**Rhizobium favelukesii cobS3, Cobaltochelatase**

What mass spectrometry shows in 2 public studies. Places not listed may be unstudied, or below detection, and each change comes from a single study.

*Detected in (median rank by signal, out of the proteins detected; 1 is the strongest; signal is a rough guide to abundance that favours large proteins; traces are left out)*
* cultured cells: no. 220 of 3300 (1 study)

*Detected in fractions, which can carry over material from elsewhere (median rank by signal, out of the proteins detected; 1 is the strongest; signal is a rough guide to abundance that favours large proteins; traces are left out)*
* cultured cells, membranes: no. 97 of 2800 (1 study)
* cultured cells, cytosol: no. 320 of 1800 (1 study)